== HCFC1 (Host cell factor 1) in Homo sapiens (entries 1 to 249 of 996) ==

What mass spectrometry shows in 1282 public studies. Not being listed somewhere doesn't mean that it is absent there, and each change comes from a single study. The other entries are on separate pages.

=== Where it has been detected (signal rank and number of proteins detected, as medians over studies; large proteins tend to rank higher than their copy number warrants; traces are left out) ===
* D283 Med cells — rank 140 of 9600 (1 study)
* MUTZ-3 cells — rank 120 of 4200 (1 study)
* iPSC-derived neuronal cells — rank 160 of 7600 (1 study)
* NCI-H929 cells — rank 190 of 8500 (1 study)
* cultured breast cell line — rank 180 of 6900 (1 study)
* OCI-Ly1 cells — rank 200 of 7900 (1 study)
* SNU-C5 cells (Homo sapiens with Escherichia coli) — rank 240 of 9100 (1 study)
* JJN-3 cells — rank 240 of 8400 (1 study)
* SNU-C5 cells — rank 240 of 8000 (1 study)
* iPSC-derived neural cells — rank 240 of 8300 (1 study)
* NALM-6 cells — rank 250 of 8100 (1 study)
* LM2 cells — rank 240 of 7400 (1 study)
* giant cell tumor of bone cells — rank 260 of 7000 (1 study)
* KBM-7 cells — rank 270 of 7500 (1 study)
* MCF7 and T47D cells — rank 270 of 7400 (1 study)
* MOLT-4 cells — rank 240 of 5600 (2 studies, 140 to 340)
* osteosarcoma cells — rank 270 of 7100 (1 study)
* THP-1 macrophages (Homo sapiens with Vaccinia virus) — rank 290 of 7200 (1 study)
* acute myeloid leukemia cells — rank 230 of 4300 (1 study)
* embryoid bodies — rank 300 of 7200 (1 study)
* CD4+CCR6+ T cells — rank 250 of 5000 (1 study)
* A375R cells — rank 270 of 5600 (1 study)
* stem cell-derived cerebral organoids — rank 280 of 5600 (1 study)
* naive T cells — rank 300 of 5400 (1 study)
* GSC456 glioblastoma stem cells — rank 340 of 7000 (1 study)
* spleen — rank 240 of 3200 (1 study)
* CD34+ hematopoietic stem/progenitor cells — rank 360 of 7000 (1 study)
* cancer cell lines — rank 360 of 6900 (2 studies, 320 to 410)
* peripheral blood mononuclear cells — rank 340 of 5900 (5 studies, 100 to 1800)
* KMS-34 cells — rank 310 of 4700 (1 study)
* soleus muscle — rank 350 of 5800 (1 study)
* SCC13 cells — rank 300 of 4400 (1 study)
* MDA-MB-231-LM2 cells — rank 340 of 5600 (1 study)
* 1321N1 cells — rank 480 of 11000 (1 study)
* tumor — rank 370 of 6200 (1 study)
* medulloblastoma tumor — rank 440 of 8300 (1 study)
* embryonic stem cells — rank 400 of 7100 (6 studies, 160 to 1200)
* renal proximal tubular epithelial cells — rank 420 of 7500 (1 study)
* medulloblastoma — rank 420 of 7700 (2 studies, 420 to 430)
* mesangial cells — rank 400 of 6800 (1 study)
* iPSC-derived midbrain progenitor cells — rank 400 of 6700 (1 study)
* renal proximal tubular epithelial cells (Homo sapiens with BK polyomavirus) — rank 420 of 7500 (1 study)
* Hep3B2.1-7 cells — rank 400 of 6600 (1 study)
* NCI-H1568 cells — rank 420 of 7200 (1 study)
* SNU-423 cells — rank 400 of 6600 (1 study)
* Merkel cell carcinoma xenograft tumor (Homo sapiens with Mus musculus) — rank 520 of 11000 (1 study)
* 293T cells (Homo sapiens with Severe acute respiratory syndrome coronavirus 2) — rank 440 of 7600 (1 study)
* TIG-3 cells — rank 420 of 6700 (1 study)
* HBLAK cells — rank 260 of 2400 (1 study)
* urothelial tumoroids — rank 330 of 3800 (1 study)
* MDA-MB-435 cells — rank 240 of 2000 (1 study)
* Huh7 cells (Homo sapiens with SARS coronavirus) — rank 440 of 6500 (1 study)
* memory T cells — rank 410 of 5500 (1 study)
* CD3+ T cells — rank 310 of 3100 (1 study)
* urothelial cells (Homo sapiens with BK polyomavirus) — rank 490 of 7500 (1 study)
* Burkitt lymphoma tumor — rank 390 of 4900 (1 study)
* pleura — rank 420 of 5500 (1 study)
* urothelial cells — rank 500 of 7500 (1 study)
* hematopoietic stem cells — rank 340 of 3500 (1 study)
* Patu-T cells — rank 300 of 2800 (1 study)
* chronic lymphocytic leukemia cells — rank 360 of 3800 (3 studies, 270 to 500)
* conventional CD4+ T cells — rank 320 of 3000 (1 study)
* BT-549 cells — rank 450 of 5900 (4 studies, 350 to 580)
* thymus — rank 330 of 3100 (1 study)
* RC-K8 cells — rank 520 of 7800 (1 study)
* mammary epithelial and breast cancer cell lines — rank 390 of 4300 (1 study)
* RS4;11 cells — rank 460 of 5800 (1 study)
* regulatory T cells — rank 340 of 3100 (1 study)
* naive pluripotent stem cells — rank 400 of 4300 (1 study)
* brain organoids (Homo sapiens with Oropouche virus) — rank 450 of 5200 (1 study)
* HFFF-TERT fibroblasts (Homo sapiens with Human betaherpesvirus 5) — rank 520 of 7000 (2 studies, 340 to 710)
* ovarian clear cell carcinoma cells — rank 500 of 6100 (1 study)
* TEX cells — rank 520 of 6800 (1 study)
* LS180 cells — rank 660 of 11000 (1 study)
* SF188 cells — rank 340 of 2800 (1 study)
* Ewing sarcoma xenograft tumors (Homo sapiens with Mus musculus) — rank 500 of 5600 (1 study)
* 1BR3-hTERT cells — rank 570 of 7400 (1 study)
* testis — rank 510 of 5700 (1 study)
* U937 cells — rank 520 of 5800 (5 studies, 330 to 580)
* skin tumor — rank 560 of 6500 (1 study)
* HEK293T cells (Homo sapiens with Human immunodeficiency virus 2) — rank 200 of 820 (1 study)
* UM-UC-3 cells — rank 450 of 4100 (2 studies, 340 to 550)
* MDA-MB-468 cells — rank 520 of 5600 (5 studies, 280 to 770)
* JeKo-1 cells — rank 520 of 5500 (1 study)
* VM-Cub-1 cells — rank 340 of 2400 (1 study)
* umbilical cord blood — rank 330 of 2200 (1 study)
* Huh7 cells (Homo sapiens with MERS coronavirus) — rank 590 of 6900 (1 study)
* NCI-H23 cells — rank 530 of 5400 (2 studies, 510 to 550)
* MCF7-TR cells — rank 260 of 1300 (1 study)
* peripheral blood leukemia cells — rank 540 of 5600 (3 studies, 480 to 730)
* KYSE-270 cells — rank 660 of 8300 (1 study)
* 293T cells — rank 530 of 5400 (2 studies, 440 to 630)
* urothelial tumor cells — rank 450 of 3700 (1 study)
* SW1990 cells — rank 620 of 7000 (1 study)
* peripheral blood AML blasts — rank 550 of 5500 (1 study)
* MEL202 R625G-DEG cells — rank 660 of 7900 (1 study)
* SKOV3-IP1 cells — rank 600 of 6300 (1 study)
* ML-2 cells — rank 580 of 5800 (1 study)
* U1 cells (Homo sapiens with Human immunodeficiency virus 1) — rank 620 of 6400 (1 study)
* NB1 cells — rank 700 of 8300 (2 studies, 370 to 1000)
* Flp-In T-REx 293 cells — rank 700 of 8300 (1 study)
* A549-hACE2 cells — rank 630 of 6700 (1 study)
* HFFF-TERT fibroblasts — rank 640 of 6900 (2 studies, 540 to 750)
* MD55A3 cells — rank 680 of 7700 (1 study)
* OPM-2 cells — rank 700 of 8100 (1 study)
* LP-1 cells — rank 710 of 8100 (1 study)
* HCCLM3 cells — rank 600 of 5800 (1 study)
* synovial membrane — rank 660 of 7000 (1 study)
* cortical plate — rank 400 of 2600 (1 study)
* LNCaP-abl cells — rank 340 of 1900 (1 study)
* HFFF-TERT fibroblasts (Homo sapiens with Vaccinia virus) — rank 660 of 6900 (2 studies, 580 to 750)
* OMM2.3 cells — rank 460 of 3300 (1 study)
* imBMEP-A cells — rank 480 of 3500 (1 study)
* 1411H cells — rank 370 of 2100 (1 study)
* PL-21 cells — rank 620 of 5700 (1 study)
* H9 embryonic stem cells — rank 560 of 4600 (1 study)
* MM6 cells — rank 640 of 5900 (1 study)
* iPS cells — rank 480 of 3400 (5 studies, 340 to 970)
* HEK293T cells (Homo sapiens with Human immunodeficiency virus 1) — rank 240 of 800 (1 study)
* A549-hACE2 cells (Homo sapiens with Severe acute respiratory syndrome coronavirus 2) — rank 680 of 6700 (1 study)
* C-28/I2 cells — rank 520 of 3800 (1 study)
* OECM-1 cells — rank 680 of 6700 (1 study)
* SET-2 cells — rank 650 of 5900 (1 study)
* SIG-M5 cells — rank 640 of 5800 (1 study)
* HPB-ALL cells — rank 480 of 3200 (1 study)
* SK-N-SH cells (Homo sapiens with Severe acute respiratory syndrome coronavirus 2) — rank 580 of 4600 (1 study)
* P12-ICHIKAWA cells — rank 500 of 3300 (1 study)
* 451Lu cells — rank 540 of 4000 (1 study)
* induced pluripotent stem cells — rank 720 of 7000 (20 studies, middle half 570 to 860)
* RT-112 cells — rank 440 of 2600 (2 studies, 330 to 550)
* EOL-1 cells — rank 660 of 5900 (1 study)
* RMG-1 cells — rank 440 of 2500 (1 study)
* LNCaP AI cells — rank 710 of 6700 (1 study)
* naive B cells — rank 500 of 3300 (2 studies, 490 to 500)
* OCI-AML2 cells — rank 680 of 6100 (1 study)
* fibroblasts (Homo sapiens with Murine respirovirus) — rank 750 of 7300 (1 study)
* fibroblasts (Homo sapiens with Human betaherpesvirus 5) — rank 720 of 6900 (1 study)
* HaCaT cells (Homo sapiens with Human alphaherpesvirus 1) — rank 660 of 5800 (1 study)
* A549-ACE2 cells (Homo sapiens with Severe acute respiratory syndrome coronavirus 2) — rank 660 of 5700 (3 studies, 540 to 1100)
* A549-ACE2 cells — rank 660 of 5700 (3 studies, 490 to 1100)
* HD-MB03 cells — rank 580 of 4300 (2 studies, 250 to 900)
* ventricular zone — rank 450 of 2600 (1 study)
* B cells — rank 480 of 2900 (3 studies, 190 to 1800)
* NCI-H660 cells — rank 860 of 9500 (1 study)
* lentoid bodies — rank 830 of 8700 (1 study)
* CD34+ bone marrow cells — rank 570 of 4100 (1 study)
* UT-7 cells — rank 680 of 5900 (1 study)
* A2780 cells — rank 700 of 6100 (4 studies, 300 to 1100)
* Panc 10.05 cells — rank 660 of 5500 (1 study)
* gastric cancer cell lines — rank 780 of 7500 (1 study)
* ALL-SIL cells — rank 520 of 3300 (1 study)
* RKO cells — rank 670 of 5600 (8 studies, middle half 590 to 1000)
* Ewing sarcoma cells — rank 770 of 7300 (1 study)
* T-ALL cells — rank 630 of 4800 (2 studies, 480 to 770)
* osteoblasts — rank 760 of 7100 (1 study)
* HEK293T cells (Homo sapiens with Severe acute respiratory syndrome coronavirus 2) — rank 660 of 5200 (1 study)
* HSMM-C3 cells — rank 580 of 4100 (1 study)
* CD4+ T cells — rank 660 of 5200 (4 studies, 220 to 940)
* low-grade serous ovarian carcinoma cell lines — rank 680 of 5500 (1 study)
* IGROV1 cells — rank 660 of 5200 (1 study)
* A375 cells — rank 710 of 5900 (14 studies, middle half 600 to 1200)
* Mono-Mac-6 cells — rank 710 of 6000 (1 study)
* Flp-In 293 cells — rank 810 of 7700 (1 study)
* LOUCY cells — rank 560 of 3600 (1 study)
* KG-1 cells — rank 720 of 6000 (1 study)
* Jurkat cells — rank 700 of 5600 (19 studies, middle half 560 to 890)
* A549 cells (Homo sapiens with Human adenovirus C serotype 5) — rank 700 of 5600 (1 study)
* KARPAS-45 cells — rank 540 of 3400 (1 study)
* HUVEC-CS cells — rank 720 of 5900 (1 study)
* SKM-1 cells — rank 730 of 6000 (1 study)
* Kasumi-1 cells — rank 670 of 5000 (2 studies, 560 to 780)
* neural stem cells — rank 870 of 8400 (2 studies, 630 to 1100)
* dermal microvascular endothelial cells — rank 780 of 6700 (2 studies, 710 to 840)
* HEK293T cells — rank 670 of 4900 (49 studies, middle half 480 to 960)
* iPSC-derived retinal pigment epithelium — rank 830 of 7600 (1 study)
* QBI-293 cells — rank 800 of 7000 (1 study)
* SD-1 cells — rank 720 of 5700 (1 study)
* peripheral blood leukocytes — rank 610 of 4100 (1 study)
* CCRF-CEM cells — rank 580 of 3600 (1 study)
* SK-N-BE(2) cells (Homo sapiens with Human alphaherpesvirus 3) — rank 720 of 5600 (1 study)
* KG-1a cells — rank 740 of 6000 (1 study)
* lymphoblastoid cells — rank 580 of 3600 (2 studies, 180 to 980)
* hESC-derived organoids — rank 820 of 7200 (1 study)
* GP2d cells — rank 760 of 6200 (1 study)
* K029A cells — rank 790 of 6600 (1 study)
* SW1710 cells — rank 490 of 2500 (1 study)
* SeAx cells — rank 570 of 3500 (1 study)
* lymphoma cell lines — rank 930 of 9100 (1 study)
* MKL-1 cells (Homo sapiens with Merkel cell polyomavirus) — rank 620 of 3900 (1 study)
* SW620 cells — rank 800 of 6500 (5 studies, 400 to 1000)
* cultured cancer cells — rank 900 of 8300 (1 study)
* Huh7 cells (Homo sapiens with Severe acute respiratory syndrome coronavirus 2) — rank 760 of 5900 (2 studies, 500 to 1000)
* colorectal cancer organoids — rank 780 of 6200 (3 studies, 430 to 2500)
* SW480 cells — rank 820 of 6900 (7 studies, 470 to 2100)
* Calu-3 cells — rank 850 of 7400 (2 studies, 370 to 1300)
* HFFF2 cells (Homo sapiens with Human betaherpesvirus 5) — rank 820 of 6800 (1 study)
* Caco-2 cells (Homo sapiens with Severe acute respiratory syndrome coronavirus 2) — rank 710 of 5100 (4 studies, 560 to 790)
* neural stem cell spheroids — rank 510 of 2600 (1 study)
* THP-1 cells (Homo sapiens with Semliki Forest virus) — rank 700 of 4900 (1 study)
* NCM460 cells — rank 370 of 1300 (1 study)
* T2 cells — rank 690 of 4700 (1 study)
* SH-SY5Y cells — rank 840 of 7100 (16 studies, middle half 670 to 1000)
* MM.1S cells — rank 760 of 5600 (8 studies, middle half 610 to 1100)
* HAP1 cells — rank 850 of 7100 (11 studies, middle half 530 to 1100)
* HT-29 cells — rank 850 of 7100 (6 studies, 520 to 1000)
* EA.hy926 cells — rank 900 of 7900 (2 studies, 800 to 1000)
* HEK293 cells — rank 750 of 5500 (52 studies, middle half 610 to 930)
* SK-N-BE(2) cells — rank 830 of 6600 (2 studies, 570 to 1100)
* A549 cells (Homo sapiens with Influenza A virus) — rank 950 of 8600 (3 studies, 740 to 1800)
* CD8+ CAR-T cells — rank 820 of 6400 (1 study)
* pluripotent stem cell-derived neurons — rank 660 of 4100 (1 study)
* WaGa cells (Homo sapiens with Merkel cell polyomavirus) — rank 670 of 4200 (1 study)
* RH36 cells — rank 670 of 4300 (1 study)
* MCF-7 cells — rank 690 of 4400 (34 studies, middle half 530 to 1200)
* ME-1 cells — rank 790 of 5800 (1 study)
* SU.86.86 cells — rank 930 of 7900 (1 study)
* MOLT-16 cells — rank 600 of 3400 (1 study)
* VCaP cells — rank 830 of 6300 (2 studies, 790 to 870)
* glioma stem cells — rank 880 of 7000 (3 studies, 600 to 5000)
* SK-N-SH cells — rank 610 of 3300 (1 study)
* fibroblasts (Homo sapiens with human cytomegalovirus) — rank 860 of 6600 (1 study)
* HEL92.1.7 cells — rank 810 of 5800 (1 study)
* endothelial cells — rank 700 of 4300 (1 study)
* cerebral organoids — rank 810 of 5700 (8 studies, middle half 760 to 1100)
* RD cells — rank 940 of 7700 (2 studies, 650 to 1200)
* HEK293A cells — rank 710 of 4400 (1 study)
* PLB-985 cells — rank 820 of 5900 (1 study)
* LX-2 cells — rank 920 of 7300 (2 studies, 460 to 1400)
* HSC-6 cells — rank 610 of 3200 (1 study)
* OCI-AML5 cells — rank 830 of 5900 (1 study)
* induced regulatory T cells — rank 640 of 3500 (1 study)
* PEER cells — rank 630 of 3400 (1 study)
* A673 cells — rank 830 of 5900 (2 studies, 770 to 900)
* motor cortex — rank 600 of 3000 (1 study)
* A-498 cells — rank 800 of 5300 (2 studies, 520 to 1100)
* nasal mucosa — rank 690 of 4000 (1 study)
* COR-L24 cells — rank 1000 of 8500 (1 study)
* 22Rv1 cells — rank 780 of 5100 (9 studies, middle half 640 to 880)
* CD8+ T cells — rank 560 of 2600 (3 studies, 240 to 1500)
* U2OS cells — rank 770 of 5000 (19 studies, middle half 460 to 1100)
* pericytes (Homo sapiens with Severe acute respiratory syndrome coronavirus 2) — rank 880 of 6500 (1 study)
* prostate cancer cells — rank 920 of 7100 (3 studies, 800 to 1200)
* SK-MEL-28 cells — rank 920 of 7000 (2 studies, 880 to 960)
* T-REx-293 cells — rank 930 of 7100 (2 studies, 640 to 1200)
* pericytes — rank 890 of 6500 (1 study)
* SK-N-SH cells (Homo sapiens with Japanese encephalitis virus) — rank 630 of 3200 (1 study)
* KM12L4a cells — rank 830 of 5600 (1 study)
* Calu-3 cells (Homo sapiens with Severe acute respiratory syndrome coronavirus 2) — rank 960 of 7400 (4 studies, 490 to 1400)
* cortical organoids — rank 770 of 4800 (5 studies, 390 to 850)